## L-serine dehydratase/L-threonine deaminase (Sds), Mus musculus [Q8VBT2]

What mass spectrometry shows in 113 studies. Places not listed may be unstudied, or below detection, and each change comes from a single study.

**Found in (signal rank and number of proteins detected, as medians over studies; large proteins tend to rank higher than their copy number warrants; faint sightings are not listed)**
liver [rank 470 of 4500 (97 studies, middle half 340 to 680)]
primary hepatocytes [rank 840 of 4900 (2 studies, 480 to 1200)]
hepatocytes [rank 1000 of 5300 (4 studies, 360 to 2000)]
right atrium [rank 1800 of 5500 (2 studies, 1300 to 2400)]
left atrium [rank 1900 of 5300 (2 studies, 1700 to 2100)]
liver-recruited macrophages [rank 2700 of 4600 (1 study)]
fetal liver HSPCs [rank 2600 of 3800 (1 study)]
subcutaneous adipose tissue [rank 3500 of 6200 (2 studies, 1600 to 5500)]
visceral adipose tissue [rank 6100 of 8700 (1 study)]

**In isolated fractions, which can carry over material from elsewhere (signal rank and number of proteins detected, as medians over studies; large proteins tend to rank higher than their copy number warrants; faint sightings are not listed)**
liver, extracellular matrix [rank 150 of 2800 (1 study)]
liver, nuclear extract [rank 540 of 6500 (1 study)]
liver, cytoplasm [rank 620 of 6600 (1 study)]
liver, membranes [rank 530 of 3500 (1 study)]
liver, post-nuclear supernatant [rank 620 of 3800 (1 study)]

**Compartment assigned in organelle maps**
cytoplasm [liver]

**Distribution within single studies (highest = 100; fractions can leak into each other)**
liver 100, brain 8, kidney 5
liver 100, kidney 7, brain 7
liver 100

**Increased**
liver of BALB/c nude mice; SEKI melanoma xenograft cachexia vs tumour-free controls, females: 1.3x (n=2)
liver of BALB/c nude mice; SEKI melanoma xenograft cachexia vs tumour-free controls, males: 1.6x (n=2)
liver of male C57BL/6 mice; NPLC0393 vs no NPLC0393, both with CCl4: 1.4x (n=3)
liver of C57BL/6J mice; 4 weeks vs 1 week of age: 6.1x (n=10)
liver of adult mice fed a high-fat, high-fructose, high-cholesterol (HFFC) diet; arachidonic acid-rich ARASCO oil diet vs standard HFFC diet, in Faah S268D knock-in mice: 1.5x (n=7)
liver of mice; long-acting glucagon analogue vs vehicle, chow diet: 3.1x (n=4)
mouse macrophages in culture; Neisseria OMVs (50 µg/mL, 24 h) vs PBS: 2.1x (n=3)

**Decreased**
mitochondria isolated from liver of adult C3H/HeJ mice; DEN-induced tumor vs saline-treated liver: 2.7x (n=8)
mitochondria isolated from liver of adult C3H/HeJ mice; DEN-induced tumor vs nontumor tissue of DEN-treated mice: 2.7x (n=9)
liver of mice; CDAHFD vs regular chow: 1.6x (n=6)
liver of adult male C57BL/6J mice; high-fat diet vs normal chow diet: 1.5x (n=2)
liver of adult Nr3c1 fl/fl mice; hepatocyte GR knockout vs GFP control, unfed at zeitgeber time 12: 1.6x (n=6)
liver of adult Nr3c1 fl/fl mice; hepatocyte GR knockout vs GFP control, fed at zeitgeber time 18: 1.7x (n=6)
liver of mice; advanced NASH (fibrotic) vs normal: 1.7x (n=8)
liver of mice; liver-specific Lonp1 knockout vs wild type: 1.6x (n=3)
liver of adult mice; ACE2 knockout vs wild type: 1.4x (n=4)

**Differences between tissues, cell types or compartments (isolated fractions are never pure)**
Mus musculus nuclear extract; kidney vs liver, ZT4: quantified only in Liver ZT4 (n=3)
Mus musculus nuclear extract; kidney vs liver, ZT7: quantified only in Liver ZT7 (n=3)
Mus musculus nuclear extract; kidney vs liver, ZT10: quantified only in Liver ZT10 (n=3)
Mus musculus; liver vs brain: 12x higher (n=2)
Mus musculus; liver vs brain: 14x higher (n=2)
Mus musculus nuclear extract; lung vs liver, ZT7: quantified only in Liver ZT7 (n=3)
Mus musculus nuclear extract; lung vs liver, ZT10: quantified only in Liver ZT10 (n=3)